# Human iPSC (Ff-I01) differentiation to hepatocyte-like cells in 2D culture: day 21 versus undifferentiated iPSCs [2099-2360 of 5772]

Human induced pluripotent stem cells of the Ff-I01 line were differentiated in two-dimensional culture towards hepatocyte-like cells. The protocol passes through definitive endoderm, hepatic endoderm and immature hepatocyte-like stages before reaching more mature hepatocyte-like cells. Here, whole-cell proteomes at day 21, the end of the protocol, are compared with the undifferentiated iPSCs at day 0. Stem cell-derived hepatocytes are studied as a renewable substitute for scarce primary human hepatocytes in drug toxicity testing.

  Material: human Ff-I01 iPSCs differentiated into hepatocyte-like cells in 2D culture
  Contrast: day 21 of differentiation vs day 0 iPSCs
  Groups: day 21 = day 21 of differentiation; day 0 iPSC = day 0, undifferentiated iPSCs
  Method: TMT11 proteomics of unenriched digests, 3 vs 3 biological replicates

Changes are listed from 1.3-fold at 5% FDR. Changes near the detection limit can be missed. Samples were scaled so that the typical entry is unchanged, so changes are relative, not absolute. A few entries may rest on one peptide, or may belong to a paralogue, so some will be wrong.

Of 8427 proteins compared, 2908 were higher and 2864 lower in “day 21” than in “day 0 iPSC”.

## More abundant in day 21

| Gene name | Name | Fold change | Same direction in |
| --- | --- | --- | --- |
| TMEM147 | Transmembrane protein 147 | 4.6x | 3/3 |
| YIPF3 | Protein YIPF3 | 4.6x | 3/3 |
| KDELR1 | ER lumen protein-retaining receptor 1 | 4.6x | 3/3 |
| ALG12 | Dol-P-Man:Man(7)GlcNAc(2)-PP-Dol alpha-1,6-mannosyltransferase | 4.6x | 3/3 |
| EXT1 | Exostosin-1 | 4.6x | 3/3 |
| PLS3 | Plastin-3 | 4.6x | 3/3 |
| ST14 | Suppressor of tumorigenicity 14 protein | 4.6x | 3/3 |
| NOL3 | Nucleolar protein 3 | 4.6x | 3/3 |
| KCTD21 | BTB/POZ domain-containing protein KCTD21 | 4.6x | 3/3 |
| PALM2AKAP2 | PALM2-AKAP2 fusion protein | 4.6x | 3/3 |
| SORD | Sorbitol dehydrogenase | 4.6x | 3/3 |
| MYO1D | Unconventional myosin-Id | 4.6x | 3/3 |
| TOM1 | Target of Myb1 membrane trafficking protein | 4.6x | 3/3 |
| SPCS2 | Signal peptidase complex subunit 2 | 4.6x | 3/3 |
| EDEM2 | alpha-1,2-Mannosidase | 4.6x | 3/3 |
| ACP3 | Prostatic acid phosphatase | 4.6x | 3/3 |
| TRAK2 | Trafficking kinesin-binding protein 2 | 4.6x | 3/3 |
| RENBP | N-acylglucosamine 2-epimerase | 4.6x | 3/3 |
| CASP7 | Caspase-7 | 4.6x | 3/3 |
| GRAMD4 | GRAM domain-containing protein 4 | 4.6x | 3/3 |
| PRKCSH | Glucosidase 2 subunit beta | 4.6x | 3/3 |
| SEMA5B | Semaphorin-5B | 4.6x | 3/3 |
| SEC23A | Protein transport protein Sec23A | 4.6x | 3/3 |
| TSPAN7 | Tetraspanin | 4.6x | 3/3 |
| ZNF512B | Zinc finger protein 512B | 4.6x | 3/3 |
| PLOD3 | Multifunctional procollagen lysine hydroxylase and glycosyltransferase LH3 | 4.6x | 3/3 |
| SLC25A5 | ADP/ATP translocase 2 | 4.6x | 3/3 |
| ACOT13 | Acyl-coenzyme A thioesterase 13 | 4.6x | 3/3 |
| CA4 | Carbonic anhydrase 4 | 4.5x | 3/3 |
| CTNNB1 | Catenin beta-1 | 4.5x | 3/3 |
| PLOD2 | Procollagen-lysine,2-oxoglutarate 5-dioxygenase 2 | 4.5x | 3/3 |
| MLYCD | Malonyl-CoA decarboxylase, mitochondrial | 4.5x | 3/3 |
| GOLGA4 | Golgin subfamily A member 4 | 4.5x | 3/3 |
| RAB14 | Ras-related protein Rab-14 | 4.5x | 3/3 |
| ANXA3 | Annexin A3 | 4.5x | 3/3 |
| CLTB | Clathrin light chain B | 4.5x | 3/3 |
| EAF1 | ELL-associated factor 1 | 4.5x | 3/3 |
| TSPAN6 | Tetraspanin-6 | 4.5x | 3/3 |
| MAN2B1 | Lysosomal alpha-mannosidase | 4.5x | 3/3 |
| NDUFB2 | NADH dehydrogenase [ubiquinone] 1 beta subcomplex subunit 2, mitochondrial | 4.5x | 3/3 |
| TNFRSF10C | Tumor necrosis factor receptor superfamily member 10C | 4.5x | 3/3 |
| APPL2 | DCC-interacting protein 13-beta | 4.5x | 3/3 |
| TUBB4A | Tubulin beta-4A chain | 4.5x | 3/3 |
| CA5B | Carbonic anhydrase 5B, mitochondrial | 4.5x | 2/2 |
| OSBPL6 | Oxysterol-binding protein-related protein 6 | 4.5x | 3/3 |
| CPEB4 | Cytoplasmic polyadenylation element-binding protein 4 | 4.5x | 3/3 |
| MELTF | Melanotransferrin | 4.5x | 3/3 |
| ACOX3 | Peroxisomal acyl-coenzyme A oxidase 3 | 4.5x | 3/3 |
| SIRT2 | NAD-dependent protein deacetylase sirtuin-2 | 4.5x | 3/3 |
| SLC2A13 | Proton myo-inositol cotransporter | 4.5x | 2/2 |
| SFXN4 | Sideroflexin-4 | 4.5x | 3/3 |
| SLC25A15 | Mitochondrial ornithine transporter 1 | 4.5x | 3/3 |
| BLZF1 | Golgin-45 | 4.5x | 3/3 |
| CDS1 | Phosphatidate cytidylyltransferase 1 | 4.5x | 2/2 |
| LAMC1 | Laminin subunit gamma-1 | 4.4x | 3/3 |
| KDM6B | Lysine-specific demethylase 6B | 4.4x | 3/3 |
| RAB25 | Ras-related protein Rab-25 | 4.4x | 3/3 |
| TMED7 | Transmembrane emp24 domain-containing protein 7 | 4.4x | 3/3 |
| PATJ | InaD-like protein | 4.4x | 3/3 |
| VTI1A | Vesicle transport through interaction with t-SNAREs homolog 1A | 4.4x | 3/3 |
| MIXL1 | Homeobox protein MIXL1 | 4.4x | 2/2 |
| HADHB | Trifunctional enzyme subunit beta, mitochondrial | 4.4x | 3/3 |
| SDF2 | Stromal cell-derived factor 2 | 4.4x | 3/3 |
| SLC12A4 | Solute carrier family 12 member 4 | 4.4x | 3/3 |
| UBAC2 | Ubiquitin-associated domain-containing protein 2 | 4.4x | 3/3 |
| PRRC1 | Protein PRRC1 | 4.4x | 3/3 |
| ST7 | Suppressor of tumorigenicity 7 protein | 4.4x | 3/3 |
| SUMF1 | Formylglycine-generating enzyme | 4.4x | 3/3 |
| RABAC1 | Prenylated Rab acceptor protein 1 | 4.4x | 3/3 |
| PDE3B | cGMP-inhibited 3',5'-cyclic phosphodiesterase 3B | 4.4x | 2/2 |
| IDH3A | Isocitrate dehydrogenase [NAD] subunit alpha, mitochondrial | 4.4x | 3/3 |
| TCAF1 | TRPM8 channel-associated factor 1 | 4.4x | 3/3 |
| SEC11A | Signal peptidase complex catalytic subunit SEC11 | 4.4x | 3/3 |
| TNFAIP2 | Tumor necrosis factor alpha-induced protein 2 | 4.4x | 3/3 |
| ERRFI1 | ERBB receptor feedback inhibitor 1 | 4.4x | 3/3 |
| MANBA | Beta-mannosidase | 4.4x | 3/3 |
| SEPT8 | Septin-8 | 4.4x | 3/3 |
| STX7 | Syntaxin-7 | 4.4x | 3/3 |
| SLC30A7 | Zinc transporter 7 | 4.4x | 3/3 |
| MFSD3 | Major facilitator superfamily domain-containing protein 3 | 4.4x | 3/3 |
| ITM2B | Integral membrane protein 2B | 4.4x | 3/3 |
| TMX2 | Thioredoxin-related transmembrane protein 2 | 4.4x | 3/3 |
| TM9SF3 | Transmembrane 9 superfamily member 3 | 4.3x | 3/3 |
| CMPK1 | UMP-CMP kinase | 4.3x | 3/3 |
| TSKU | Tsukushi | 4.3x | 3/3 |
| SDK2 | Protein sidekick-2 | 4.3x | 3/3 |
| SIDT2 | SID1 transmembrane family member 2 | 4.3x | 3/3 |
| GALNT2 | Polypeptide N-acetylgalactosaminyltransferase 2 | 4.3x | 3/3 |
| EMC7 | Endoplasmic reticulum membrane protein complex subunit 7 | 4.3x | 3/3 |
| SFXN5 | Sideroflexin-5 | 4.3x | 3/3 |
| CNPY2 | Protein canopy homolog 2 | 4.3x | 3/3 |
| FAM162A | Protein FAM162A | 4.3x | 3/3 |
| CRELD2 | Protein disulfide isomerase CRELD2 | 4.3x | 3/3 |
| ECI2 | Enoyl-CoA delta isomerase 2 | 4.3x | 3/3 |
| CNEP1R1 | Nuclear envelope phosphatase-regulatory subunit 1 | 4.3x | 3/3 |
| CSNK1G1 | Casein kinase I isoform gamma-1 | 4.3x | 3/3 |
| TIMP1 | Metalloproteinase inhibitor 1 | 4.3x | 3/3 |
| CKB | Creatine kinase B-type | 4.3x | 3/3 |
| SELENOM | Selenoprotein M | 4.3x | 3/3 |
| SERPINH1 | Serpin H1 | 4.3x | 3/3 |
| SNTB2 | Beta-2-syntrophin | 4.3x | 3/3 |
| COA6 | Cytochrome c oxidase assembly factor 6 homolog | 4.3x | 3/3 |
| SNX8 | Sorting nexin-8 | 4.3x | 3/3 |
| MMP15 | Matrix metalloproteinase-15 | 4.3x | 3/3 |
| GOLGA2 | Golgin subfamily A member 2 | 4.3x | 3/3 |
| JAGN1 | Protein jagunal homolog 1 | 4.3x | 3/3 |
| GPX8 | Probable glutathione peroxidase 8 | 4.3x | 3/3 |
| SLC25A22 | Mitochondrial glutamate carrier 1 | 4.3x | 3/3 |
| PSTPIP2 | Proline-serine-threonine phosphatase-interacting protein 2 | 4.2x | 3/3 |
| STT3B | Dolichyl-diphosphooligosaccharide--protein glycosyltransferase subunit STT3B | 4.2x | 3/3 |
| DKFZp566H1924 | Neuroplastin | 4.2x | 3/3 |
| ACOT4 | Peroxisomal succinyl-coenzyme A thioesterase | 4.2x | 2/2 |
| RND1 | Rho-related GTP-binding protein Rho6 | 4.2x | 2/2 |
| NCEH1 | Neutral cholesterol ester hydrolase 1 | 4.2x | 3/3 |
| MMP14 | Matrix metalloproteinase-14 | 4.2x | 3/3 |
| SCARF2 | Scavenger receptor class F member 2 | 4.2x | 3/3 |
| SLC2A8 | Solute carrier family 2, facilitated glucose transporter member 8 | 4.2x | 3/3 |
| SPRING1 | SREBP regulating gene protein | 4.2x | 2/2 |
| RAB10 | Ras-related protein Rab-10 | 4.2x | 3/3 |
| SLC3A2 | 4F2 cell-surface antigen heavy chain | 4.2x | 3/3 |
| SCYL3 | Protein-associating with the carboxyl-terminal domain of ezrin | 4.2x | 3/3 |
| PALS1 | Protein PALS1 | 4.2x | 3/3 |
| PLXNA3 | Plexin-A3 | 4.2x | 3/3 |
| SCCPDH | Saccharopine dehydrogenase-like oxidoreductase | 4.2x | 3/3 |
| ACADM | Medium-chain specific acyl-CoA dehydrogenase, mitochondrial | 4.2x | 3/3 |
| NOMO1 | BOS complex subunit NOMO1 | 4.2x | 3/3 |
| CHCHD10 | Coiled-coil-helix-coiled-coil-helix domain-containing protein 10, mitochondrial | 4.2x | 2/2 |
| EPHX2 | Bifunctional epoxide hydrolase 2 | 4.2x | 3/3 |
| ALG9 | Alpha-1,2-mannosyltransferase ALG9 | 4.2x | 3/3 |
| SEC14L1 | SEC14-like protein 1 | 4.2x | 3/3 |
| SLC39A8 | Metal cation symporter ZIP8 | 4.2x | 3/3 |

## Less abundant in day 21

| Gene | Protein | Fold change | Same direction in |
| --- | --- | --- | --- |
| UTP14A | U3 small nucleolar RNA-associated protein 14 homolog A | 3.1x | 3/3 |
| GABPB1 | GA-binding protein subunit beta-1 | 3.1x | 3/3 |
| PPIL3 | Peptidyl-prolyl cis-trans isomerase | 3.1x | 3/3 |
| ARHGAP4 | Rho GTPase-activating protein 4 | 3.1x | 3/3 |
| NEK3 | Serine/threonine-protein kinase Nek3 | 3.1x | 3/3 |
| PPP6C | Serine/threonine-protein phosphatase 6 catalytic subunit | 3.1x | 3/3 |
| LZTFL1 | Leucine zipper transcription factor-like protein 1 | 3.1x | 3/3 |
| TSEN34 | tRNA-splicing endonuclease subunit Sen34 | 3.1x | 3/3 |
| POLR3E | DNA-directed RNA polymerase III subunit RPC5 | 3.1x | 3/3 |
| UBXN2B | UBX domain-containing protein 2B | 3.1x | 2/2 |
| DDB1 | DNA damage-binding protein 1 | 3.1x | 3/3 |
| GCA | Grancalcin | 3.1x | 3/3 |
| GSTM4 | Glutathione S-transferase Mu 4 | 3.1x | 2/2 |
| ZNHIT3 | Zinc finger HIT domain-containing protein 3 | 3.1x | 2/2 |
| GPN1 | GPN-loop GTPase 1 | 3.1x | 3/3 |
| H2AZ2 | Histone H2A.V | 3.1x | 3/3 |
| ACTR5 | Actin-related protein 5 | 3.1x | 3/3 |
| COTL1 | Coactosin-like protein | 3.1x | 3/3 |
| TBC1D15 | TBC1 domain family member 15 | 3.1x | 3/3 |
| ANAPC1 | Anaphase-promoting complex subunit 1 | 3.1x | 3/3 |
| TMPO | Lamina-associated polypeptide 2, isoform alpha | 3.1x | 3/3 |
| ZIC2 | Zinc finger protein ZIC 2 | 3.1x | 2/2 |
| GRWD1 | Glutamate-rich WD repeat-containing protein 1 | 3.1x | 3/3 |
| UBE2D1 | Ubiquitin-conjugating enzyme E2 D1 | 3.1x | 3/3 |
| PFDN5 | Prefoldin subunit 5 | 3.1x | 3/3 |
| EIF4ENIF1 | Eukaryotic translation initiation factor 4E transporter | 3.1x | 3/3 |
| SYN1 | Synapsin-1 | 3.1x | 3/3 |
| WWP1 | NEDD4-like E3 ubiquitin-protein ligase WWP1 | 3.1x | 3/3 |
| JPT2 | Jupiter microtubule associated homolog 2 | 3.1x | 3/3 |
| CDC16 | Cell division cycle protein 16 homolog | 3.1x | 3/3 |
| EFL1 | Elongation factor-like GTPase 1 | 3.1x | 3/3 |
| LIN28B | Protein lin-28 homolog B | 3x | 3/3 |
| POLR2H | DNA-directed RNA polymerases I, II, and III subunit RPABC3 | 3x | 3/3 |
| FAM118B | Protein FAM118B | 3x | 3/3 |
| APEX1 | DNA repair nuclease/redox regulator APEX1 | 3x | 3/3 |
| LSM14A | Protein LSM14 homolog A | 3x | 3/3 |
| STAG2 | Cohesin subunit SA-2 | 3x | 3/3 |
| SS18L2 | SS18-like protein 2 | 3x | 3/3 |
| SNRPD1 | Small nuclear ribonucleoprotein Sm D1 | 3x | 3/3 |
| PA2G4 | Proliferation-associated protein 2G4 | 3x | 3/3 |
| FBXO22 | F-box only protein 22 | 3x | 3/3 |
| TTC5 | Tetratricopeptide repeat protein 5 | 3x | 3/3 |
| SALL1 | Sal-like protein 1 | 3x | 3/3 |
| REPIN1 | DNA-binding protein REPIN1 | 3x | 3/3 |
| TXNL4A | Thioredoxin-like protein 4A | 3x | 3/3 |
| TTC28 | Tetratricopeptide repeat protein 28 | 3x | 3/3 |
| FHOD1 | FH1/FH2 domain-containing protein 1 | 3x | 3/3 |
| NPL | N-acetylneuraminate lyase | 3x | 2/2 |
| HNRNPLL | Heterogeneous nuclear ribonucleoprotein L-like | 3x | 3/3 |
| UTP15 | U3 small nucleolar RNA-associated protein 15 homolog | 3x | 3/3 |
| FGD1 | FYVE, RhoGEF and PH domain-containing protein 1 | 3x | 3/3 |
| ELOVL4 | Very long chain fatty acid elongase 4 | 3x | 3/3 |
| CDYL | Chromodomain Y-like protein | 3x | 3/3 |
| NUP43 | Nucleoporin Nup43 | 3x | 3/3 |
| ARL3 | ADP-ribosylation factor-like protein 3 | 3x | 3/3 |
| CUL4A | Cullin-4A | 3x | 3/3 |
| YY1 | Transcriptional repressor protein YY1 | 3x | 3/3 |
| BZW2 | Basic leucine zipper and W2 domain-containing protein 2 | 3x | 3/3 |
| ZNF219 | Zinc finger protein 219 | 3x | 3/3 |
| POLR3C | DNA-directed RNA polymerase III subunit RPC3 | 3x | 3/3 |
| ANP32B | Acidic leucine-rich nuclear phosphoprotein 32 family member B | 3x | 3/3 |
| C22orf39 | Synaptic plasticity regulator PANTS | 3x | 2/2 |
| NVL | Nuclear valosin-containing protein-like | 3x | 3/3 |
| PPP2CA | Serine/threonine-protein phosphatase 2A catalytic subunit alpha isoform | 3x | 3/3 |
| ATG4C | Cysteine protease ATG4C | 3x | 3/3 |
| ACAP2 | Arf-GAP with coiled-coil, ANK repeat and PH domain-containing protein 2 | 3x | 3/3 |
| WARS1 | Tryptophan--tRNA ligase, cytoplasmic | 3x | 3/3 |
| PJA2 | E3 ubiquitin-protein ligase Praja-2 | 3x | 3/3 |
| HEATR1 | HEAT repeat-containing protein 1 | 3x | 3/3 |
| SRGAP2 | SLIT-ROBO Rho GTPase-activating protein 2 | 3x | 3/3 |
| HN1 | Hematological and neurological expressed 1 protein | 3x | 3/3 |
| AURKA | Aurora kinase A | 3x | 3/3 |
| GLA | Alpha-galactosidase A | 3x | 3/3 |
| FOXJ3 | Forkhead box protein J3 | 3x | 2/2 |
| ARID1B | AT-rich interactive domain-containing protein 1B | 2.9x | 3/3 |
| ELAC2 | Zinc phosphodiesterase ELAC protein 2 | 2.9x | 3/3 |
| TKFC | Triokinase/FMN cyclase | 2.9x | 3/3 |
| ZNF280C | Zinc finger protein 280C | 2.9x | 3/3 |
| TSN | Translin | 2.9x | 3/3 |
| DBR1 | Lariat debranching enzyme | 2.9x | 3/3 |
| SAMD1 | Sterile alpha motif domain-containing protein 1 | 2.9x | 3/3 |
| PRPF38A | Pre-mRNA-splicing factor 38A | 2.9x | 3/3 |
| TRIM24 | Transcription intermediary factor 1-alpha | 2.9x | 3/3 |
| POC5 | Centrosomal protein POC5 | 2.9x | 3/3 |
| TSNAX | Translin-associated protein X | 2.9x | 3/3 |
| EPB41L2 | Band 4.1-like protein 2 | 2.9x | 3/3 |
| STRBP | Spermatid perinuclear RNA-binding protein | 2.9x | 3/3 |
| YBEY | Endoribonuclease YbeY | 2.9x | 3/3 |
| ZNF185 | Zinc finger protein 185 | 2.9x | 3/3 |
| G6PD | Glucose-6-phosphate 1-dehydrogenase | 2.9x | 3/3 |
| COPS3 | COP9 signalosome complex subunit 3 | 2.9x | 3/3 |
| TOPBP1 | DNA topoisomerase 2-binding protein 1 | 2.9x | 3/3 |
| PPWD1 | Peptidylprolyl isomerase domain and WD repeat-containing protein 1 | 2.9x | 3/3 |
| TSR3 | 18S rRNA aminocarboxypropyltransferase | 2.9x | 2/2 |
| ATRX | Transcriptional regulator ATRX | 2.9x | 3/3 |
| TUBA4A | Tubulin alpha-4A chain | 2.9x | 3/3 |
| POLR1E | DNA-directed RNA polymerase I subunit RPA49 | 2.9x | 3/3 |
| PGAM1 | Phosphoglycerate mutase 1 | 2.9x | 3/3 |
| CHD1 | Chromodomain-helicase-DNA-binding protein 1 | 2.9x | 3/3 |
| ZFYVE21 | Zinc finger FYVE domain-containing protein 21 | 2.9x | 3/3 |
| SMG7 | Protein SMG7 | 2.9x | 3/3 |
| RERE | Arginine-glutamic acid dipeptide repeats protein | 2.9x | 3/3 |
| NAA25 | N-alpha-acetyltransferase 25, NatB auxiliary subunit | 2.9x | 3/3 |
| MAP2K6 | Dual specificity mitogen-activated protein kinase kinase 6 | 2.9x | 3/3 |
| BCOR | BCL-6 corepressor | 2.9x | 3/3 |
| IMPDH1 | Inosine-5-monophosphate dehydrogenase | 2.9x | 3/3 |
| KATNB1 | Katanin p80 WD40 repeat-containing subunit B1 | 2.9x | 3/3 |
| PTGR2 | Prostaglandin reductase 2 | 2.9x | 3/3 |
| PAAT | ATPase PAAT | 2.9x | 3/3 |
| USP42 | Ubiquitin carboxyl-terminal hydrolase 42 | 2.9x | 3/3 |
| NET1 | Neuroepithelial cell-transforming gene 1 protein | 2.9x | 2/2 |
| HUWE1 | E3 ubiquitin-protein ligase HUWE1 | 2.9x | 3/3 |
| WDR36 | WD repeat-containing protein 36 | 2.9x | 3/3 |
| RPUSD2 | Pseudouridylate synthase RPUSD2 | 2.9x | 3/3 |
| USP4 | Ubiquitin carboxyl-terminal hydrolase 4 | 2.9x | 3/3 |
| PREX1 | Phosphatidylinositol 3,4,5-trisphosphate-dependent Rac exchanger 1 protein | 2.9x | 3/3 |
| BYSL | Bystin | 2.9x | 3/3 |
| ZNF608 | Zinc finger protein 608 | 2.9x | 3/3 |
| KAT7 | Histone acetyltransferase KAT7 | 2.9x | 3/3 |
| KNOP1 | Lysine-rich nucleolar protein 1 | 2.9x | 3/3 |
| DYNLT1 | Dynein light chain Tctex-type 1 | 2.9x | 3/3 |
| PPP1R2 | Protein phosphatase inhibitor 2 | 2.9x | 3/3 |
| ZC2HC1A | Zinc finger C2HC domain-containing protein 1A | 2.9x | 3/3 |
| TNPO1 | Transportin-1 | 2.8x | 3/3 |
| PDE6D | Retinal rod rhodopsin-sensitive cGMP 3',5'-cyclic phosphodiesterase subunit delta | 2.8x | 3/3 |
| MTHFD1L | Monofunctional C1-tetrahydrofolate synthase, mitochondrial | 2.8x | 3/3 |
| TAF8 | Transcription initiation factor TFIID subunit 8 | 2.8x | 3/3 |
| SPIN1 | Spindlin-1 | 2.8x | 3/3 |
| HOMER1 | Homer protein homolog 1 | 2.8x | 3/3 |
| PIH1D1 | PIH1 domain-containing protein 1 | 2.8x | 3/3 |
| TUBB6 | Tubulin beta-6 chain | 2.8x | 3/3 |